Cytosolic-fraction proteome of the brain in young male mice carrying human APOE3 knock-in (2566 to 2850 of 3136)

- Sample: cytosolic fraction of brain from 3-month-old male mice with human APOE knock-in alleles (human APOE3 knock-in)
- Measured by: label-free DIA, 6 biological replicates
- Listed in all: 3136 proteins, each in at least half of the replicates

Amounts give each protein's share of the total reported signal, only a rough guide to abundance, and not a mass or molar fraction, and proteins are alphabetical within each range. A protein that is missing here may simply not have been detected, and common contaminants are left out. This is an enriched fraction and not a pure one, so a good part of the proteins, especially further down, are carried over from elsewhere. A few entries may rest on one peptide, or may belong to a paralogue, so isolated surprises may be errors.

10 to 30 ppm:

| gene | description |
| --- | --- |
| Abhd10 | Palmitoyl-protein thioesterase ABHD10, mitochondrial |
| Abhd16a | Phosphatidylserine lipase ABHD16A |
| Abhd4 | (Lyso)-N-acylphosphatidylethanolamine lipase |
| Abhd6 | Monoacylglycerol lipase ABHD6 |
| Ablim2 | Actin-binding LIM protein 2 |
| Acin1 | Apoptotic chromatin condensation inducer in the nucleus |
| Acot11 | Acyl-coenzyme A thioesterase 11 |
| Adgrv1 | Adhesion G-protein coupled receptor V1 |
| Ahi1 | Jouberin |
| Alcam | CD166 antigen |
| Aldh16a1 | Aldehyde dehydrogenase family 16 member A1 |
| Aldh3a2 | Aldehyde dehydrogenase family 3 member A2 |
| Ankh | Mineralization regulator ANKH |
| Ankrd13d | Ankyrin repeat domain-containing protein 13D |
| Anxa6 | Annexin A6 |
| Ap1s2 | AP-1 complex subunit sigma-2 |
| Apod | Apolipoprotein D |
| Araf | Serine/threonine-protein kinase A-Raf |
| Arfgap2 | ADP-ribosylation factor GTPase-activating protein 2 |
| Arhgap17 | Rho GTPase-activating protein 17 |
| Arhgap23 | Rho GTPase-activating protein 23 |
| Atf2 | Cyclic AMP-dependent transcription factor ATF-2 |
| Bag1 | BAG family molecular chaperone regulator 1 |
| Bcam | Basal cell adhesion molecule |
| Bckdha | 2-oxoisovalerate dehydrogenase subunit alpha, mitochondrial |
| Bcl2l1 | Bcl-2-like protein 1 |
| Bcl9 | B-cell CLL/lymphoma 9 protein |
| Btbd17 | BTB/POZ domain-containing protein 17 |
| Camsap1 | Calmodulin-regulated spectrin-associated protein 1 |
| Camsap2 | Calmodulin-regulated spectrin-associated protein 2 |
| Capg | Macrophage-capping protein |
| Carns1 | Carnosine synthase 1 |
| Cars2 | Probable cysteine--tRNA ligase, mitochondrial |
| Castor2 | Cytosolic arginine sensor for mTORC1 subunit 2 |
| Ccdc124 | Coiled-coil domain-containing protein 124 |
| Ccdc136 | Coiled-coil domain-containing protein 136 |
| Ccdc91 | Coiled-coil domain-containing protein 91 |
| Cd81 | CD81 antigen |
| Cdk16 | Cyclin-dependent kinase 16 |
| Cdkn2aip | CDKN2A-interacting protein |
| Cenpv | Centromere protein V |
| Chmp6 | Charged multivesicular body protein 6 |
| Clic6 | Chloride intracellular channel protein 6 |
| Clvs2 | Clavesin-2 |
| Cnot2 | CCR4-NOT transcription complex subunit 2 |
| Commd5 | COMM domain-containing protein 5 |
| Commd7 | COMM domain-containing protein 7 |
| Commd9 | COMM domain-containing protein 9 |
| Cpeb3 | Cytoplasmic polyadenylation element-binding protein 3 |
| Cpne5 | Copine-5 |
| Crabp2 | Cellular retinoic acid-binding protein 2 |
| Crot | Peroxisomal carnitine O-octanoyltransferase |
| Csk | Tyrosine-protein kinase CSK |
| Csnk1a1 | Casein kinase I isoform alpha |
| Ctbp2 | C-terminal-binding protein 2 |
| Cth | Cystathionine gamma-lyase |
| Ctu2 | Cytoplasmic tRNA 2-thiolation protein 2 |
| Custos | Protein CUSTOS |
| Cwf19l1 | CWF19-like protein 1 |
| Dag1 | Dystroglycan 1 |
| Dcaf6 | DDB1- and CUL4-associated factor 6 |
| Ddhd2 | Triacylglycerol hydrolase DDHD2 |
| Ddx46 | Probable ATP-dependent RNA helicase DDX46 |
| Dglucy | D-glutamate cyclase, mitochondrial |
| Dhps | Deoxyhypusine synthase |
| Diaph1 | Protein diaphanous homolog 1 |
| Diaph2 | Protein diaphanous homolog 2 |
| Dip2a | Disco-interacting protein 2 homolog A |
| Dnaja4 | DnaJ homolog subfamily A member 4 |
| Dnajb11 | DnaJ homolog subfamily B member 11 |
| Dock3 | Dedicator of cytokinesis protein 3 |
| Dph2 | 2-(3-amino-3-carboxypropyl)histidine synthase subunit 2 |
| Dynlt1 | Dynein light chain Tctex-type 1 |
| Eefsec | Selenocysteine-specific elongation factor |
| Egln1 | Egl nine homolog 1 |
| Elac2 | Zinc phosphodiesterase ELAC protein 2 |
| Elmo2 | Engulfment and cell motility protein 2 |
| Elp2 | Elongator complex protein 2 |
| Emd | Emerin |
| Ephx1 | Epoxide hydrolase 1 |
| Erap1 | Endoplasmic reticulum aminopeptidase 1 |
| Exoc2 | Exocyst complex component 2 |
| Exoc7 | Exocyst complex component 7 |
| Faah | Fatty-acid amide hydrolase 1 |
| Faim | Fas apoptotic inhibitory molecule 1 |
| Fam107b | Protein FAM107B |
| Fam151b | Protein FAM151B |
| Fbxo21 | F-box only protein 21 |
| Fga | Fibrinogen alpha chain |
| Fgg | Fibrinogen gamma chain |
| Fhip2a | FHF complex subunit HOOK interacting protein 2A |
| Fkbp5 | Peptidyl-prolyl cis-trans isomerase FKBP5 |
| Fxr2 | RNA-binding protein FXR2 |
| Gc | Vitamin D-binding protein |
| Gfer | FAD-linked sulfhydryl oxidase ALR |
| Ggact | Gamma-glutamylaminecyclotransferase |
| Gh1 | Somatotropin |
| Gja1 | Gap junction alpha-1 protein |
| Gldc | Glycine dehydrogenase (decarboxylating), mitochondrial |
| Gm2a | Ganglioside GM2 activator |
| Gnb3 | Guanine nucleotide-binding protein G(I)/G(S)/G(T) subunit beta-3 |
| Gns | N-acetylglucosamine-6-sulfatase |
| Golga2 | Golgin subfamily A member 2 |
| Golga3 | Golgin subfamily A member 3 |
| Golt1b | Vesicle transport protein GOT1B |
| Gpc1 | Glypican-1 |
| Grm3 | Metabotropic glutamate receptor 3 |
| Gstt2 | Glutathione S-transferase theta-2 |
| Gtf2f2 | General transcription factor IIF subunit 2 |
| H2az1 | Histone H2A.Z |
| Hdlbp | Vigilin |
| Heatr5b | HEAT repeat-containing protein 5B |
| Hepacam | Hepatic and glial cell adhesion molecule |
| Hexa | Beta-hexosaminidase subunit alpha |
| Hexim1 | Protein HEXIM1 |
| Hip1 | Huntingtin-interacting protein 1 |
| Hmgn5 | High mobility group nucleosome-binding domain-containing protein 5 |
| Hscb | Iron-sulfur cluster co-chaperone protein HscB |
| Ilk | Scaffold protein ILK |
| Iqsec3 | IQ motif and SEC7 domain-containing protein 3 |
| Irf2bpl | Probable E3 ubiquitin-protein ligase IRF2BPL |
| Kazn | Kazrin |
| Kcnj10 | ATP-sensitive inward rectifier potassium channel 10 |
| Kctd16 | BTB/POZ domain-containing protein KCTD16 |
| Kif5a | Kinesin heavy chain isoform 5A |
| Klc4 | Kinesin light chain 4 |
| Krt19 | Keratin, type I cytoskeletal 19 |
| Ksr1 | Kinase suppressor of Ras 1 |
| L1cam | Neural cell adhesion molecule L1 |
| Larp7 | La-related protein 7 |
| Lmtk3 | Serine/threonine-protein kinase LMTK3 |
| Lpp | Lipoma-preferred partner homolog |
| Lrrc57 | Leucine-rich repeat-containing protein 57 |
| Lsm14b | Protein LSM14 homolog B |
| Lsm7 | U6 snRNA-associated Sm-like protein LSm7 |
| Maged1 | Melanoma-associated antigen D1 |
| Map3k13 | Mitogen-activated protein kinase kinase kinase 13 |
| Map3k4 | Mitogen-activated protein kinase kinase kinase 4 |
| Map4k2 | Mitogen-activated protein kinase kinase kinase kinase 2 |
| Mboat7 | Membrane-bound acylglycerophosphatidylinositol O-acyltransferase MBOAT7 |
| Mgst3 | Glutathione S-transferase 3, mitochondrial |
| Mlec | Malectin |
| Mms19 | MMS19 nucleotide excision repair protein homolog |
| Mtmr6 | Phosphatidylinositol-3,5-bisphosphate 3-phosphatase MTMR6 |
| N4bp1 | NEDD4-binding protein 1 |
| Nacad | NAC-alpha domain-containing protein 1 |
| Nck1 | SH2/SH3 adapter protein Nck1 |
| Nck2 | Cytoplasmic protein NCK2 |
| Ndufv2 | NADH dehydrogenase [ubiquinone] flavoprotein 2, mitochondrial |
| Npepl1 | Probable aminopeptidase NPEPL1 |
| Nr3c1 | Glucocorticoid receptor |
| Nrbp2 | Nuclear receptor-binding protein 2 |
| Nrxn2 | Neurexin-2 |
| Nt5c1a | Cytosolic 5'-nucleotidase 1A |
| Nudt4 | Diphosphoinositol polyphosphate phosphohydrolase 2 |
| Ogfod1 | Prolyl 3-hydroxylase OGFOD1 |
| Opalin | Opalin |
| Osbpl6 | Oxysterol-binding protein-related protein 6 |
| Osbpl8 | Oxysterol-binding protein-related protein 8 |
| Otud7b | OTU domain-containing protein 7B |
| Parva | Alpha-parvin |
| Pbx1 | Pre-B-cell leukemia transcription factor 1 |
| Pcsk1n | ProSAAS |
| Pde1c | Dual specificity calcium/calmodulin-dependent 3',5'-cyclic nucleotide phosphodiesterase 1C |
| Penk | Proenkephalin-A |
| Pex19 | Peroxisomal biogenesis factor 19 |
| Pgm5 | Phosphoglucomutase-like protein 5 |
| Phlpp1 | PH domain leucine-rich repeat-containing protein phosphatase 1 |
| Pitpnm3 | Membrane-associated phosphatidylinositol transfer protein 3 |
| Plaat3 | Phospholipase A and acyltransferase 3 |
| Pmpcb | Mitochondrial-processing peptidase subunit beta |
| Polr2a | DNA-directed RNA polymerase II subunit RPB1 |
| Ppp1r12c | Protein phosphatase 1 regulatory subunit 12C |
| Ppp1r17 | Protein phosphatase 1 regulatory subunit 17 |
| Ppp1r8 | Nuclear inhibitor of protein phosphatase 1 |
| Prpf3 | U4/U6 small nuclear ribonucleoprotein Prp3 |
| Prpf31 | U4/U6 small nuclear ribonucleoprotein Prp31 |
| Prps2 | Ribose-phosphate pyrophosphokinase 2 |
| Prrc2b | Protein PRRC2B |
| Ptbp1 | Polypyrimidine tract-binding protein 1 |
| Ptp4a2 | Protein tyrosine phosphatase type IVA 2 |
| Ptprn2 | Receptor-type tyrosine-protein phosphatase N2 |
| Pus7 | Pseudouridylate synthase 7 homolog |
| Pxn | Paxillin |
| Pycr2 | Pyrroline-5-carboxylate reductase 2 |
| Pym1 | Partner of Y14 and mago |
| Q9CRC3 | UPF0235 protein C15orf40 homolog |
| Rab33a | Ras-related protein Rab-33A |
| Rab3ip | Rab-3A-interacting protein |
| Ralgapb | Ral GTPase-activating protein subunit beta |
| Ranbp6 | Ran-binding protein 6 |
| Rbbp7 | Histone-binding protein RBBP7 |
| Rbfox3 | RNA binding protein fox-1 homolog 3 |
| Rcc2 | Protein RCC2 |
| Rcn1 | Reticulocalbin-1 |
| Rdh11 | Retinol dehydrogenase 11 |
| Rela | Transcription factor p65 |
| Renbp | N-acylglucosamine 2-epimerase |
| Reps1 | RalBP1-associated Eps domain-containing protein 1 |
| Rftn2 | Raftlin-2 |
| Ripor1 | Rho family-interacting cell polarization regulator 1 |
| Rnf114 | E3 ubiquitin-protein ligase RNF114 |
| Rpap3 | RNA polymerase II-associated protein 3 |
| Rpl28 | Large ribosomal subunit protein eL28 |
| Rps6ka3 | Ribosomal protein S6 kinase alpha-3 |
| Rtn4ip1 | NAD(P)H oxidoreductase RTN4IP1, mitochondrial |
| Rwdd4 | RWD domain-containing protein 4 |
| S100a16 | Protein S100-A16 |
| Sardh | Sarcosine dehydrogenase, mitochondrial |
| Sars2 | Serine--tRNA ligase, mitochondrial |
| Scfd1 | Sec1 family domain-containing protein 1 |
| Scg3 | Secretogranin-3 |
| Scpep1 | Retinoid-inducible serine carboxypeptidase |
| Sdr39u1 | Epimerase family protein SDR39U1 |
| Sdsl | Serine dehydratase-like |
| Sephs2 | Selenide, water dikinase 2 |
| Serpina1b | Alpha-1-antitrypsin 1-2 |
| Serpina3m | Serine protease inhibitor A3M |
| Sestd1 | SEC14 domain and spectrin repeat-containing protein 1 |
| Sez6l2 | Seizure 6-like protein 2 |
| Sf3a1 | Splicing factor 3A subunit 1 |
| Sf3b4 | Splicing factor 3B subunit 4 |
| Smap | Small acidic protein |
| Smarce1 | SWI/SNF-related matrix-associated actin-dependent regulator of chromatin subfamily E member 1 |
| Smcr8 | Guanine nucleotide exchange protein SMCR8 |
| Snrpa1 | U2 small nuclear ribonucleoprotein A' |
| Snx7 | Sorting nexin-7 |
| Sod3 | Extracellular superoxide dismutase [Cu-Zn] |
| Spryd7 | SPRY domain-containing protein 7 |
| Srcin1 | SRC kinase signaling inhibitor 1 |
| Ssbp1 | Single-stranded DNA-binding protein, mitochondrial |
| Ssbp3 | Single-stranded DNA-binding protein 3 |
| Stat3 | Signal transducer and activator of transcription 3 |
| Stat5b | Signal transducer and activator of transcription 5B |
| Stk11 | Serine/threonine-protein kinase STK11 |
| Stk4 | Serine/threonine-protein kinase 4 |
| Strada | STE20-related kinase adapter protein alpha |
| Strip1 | Striatin-interacting protein 1 |
| Stxbp3 | Syntaxin-binding protein 3 |
| Sult1d1 | Sulfotransferase 1 family member D1 |
| Swap70 | Switch-associated protein 70 |
| Tbc1d13 | TBC1 domain family member 13 |
| Tbc1d15 | TBC1 domain family member 15 |
| Tbce | Tubulin-specific chaperone E |
| Tbl1xr1 | F-box-like/WD repeat-containing protein TBL1XR1 |
| Tcof1 | Treacle protein |
| Tex2 | Testis-expressed protein 2 |
| Them6 | Protein THEM6 |
| Thnsl2 | Threonine synthase-like 2 |
| Thrap3 | Thyroid hormone receptor-associated protein 3 |
| Tmcc2 | Transmembrane and coiled-coil domains protein 2 |
| Tmem205 | Transmembrane protein 205 |
| Tnfaip8l3 | Tumor necrosis factor alpha-induced protein 8-like protein 3 |
| Tnpo1 | Transportin-1 |
| Tp53rkb | EKC/KEOPS complex subunit Tp53rkb |
| Tprkb | EKC/KEOPS complex subunit Tprkb |
| Trappc4 | Trafficking protein particle complex subunit 4 |
| Ttc38 | Tetratricopeptide repeat protein 38 |
| Tubgcp2 | Gamma-tubulin complex component 2 |
| Ubash3b | Ubiquitin-associated and SH3 domain-containing protein B |
| Ube2j1 | Ubiquitin-conjugating enzyme E2 J1 |
| Ube3c | Ubiquitin-protein ligase E3C |
| Ubl7 | Ubiquitin-like protein 7 |
| Ubr1 | E3 ubiquitin-protein ligase UBR1 |
| Ugdh | UDP-glucose 6-dehydrogenase |
| Unc13a | Protein unc-13 homolog A |
| Uprt | Uracil phosphoribosyltransferase homolog |
| Urm1 | Ubiquitin-related modifier 1 |
| Uvrag | UV radiation resistance-associated protein |
| Vgf | Neurosecretory protein VGF |
| Vipas39 | Spermatogenesis-defective protein 39 homolog |
| Vps33b | Vacuolar protein sorting-associated protein 33B |
| Washc2 | WASH complex subunit 2 |
| Wipi1 | WD repeat domain phosphoinositide-interacting protein 1 |
| Xdh | Xanthine dehydrogenase/oxidase |
| Yap1 | Transcriptional coactivator YAP1 |
| Yeats2 | YEATS domain-containing protein 2 |
| Zfr | Zinc finger RNA-binding protein |
| Zyg11b | Protein zyg-11 homolog B |

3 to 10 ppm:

| gene | protein |
| --- | --- |
| Atp2a3 | Sarcoplasmic/endoplasmic reticulum calcium ATPase 3 |
| Cadm1 | Cell adhesion molecule 1 |
| Dtx3 | Probable E3 ubiquitin-protein ligase DTX3 |
| Hmbs | Porphobilinogen deaminase |
| Mrps15 | Small ribosomal subunit protein uS15m |
| Pdpr | Pyruvate dehydrogenase phosphatase regulatory subunit, mitochondrial |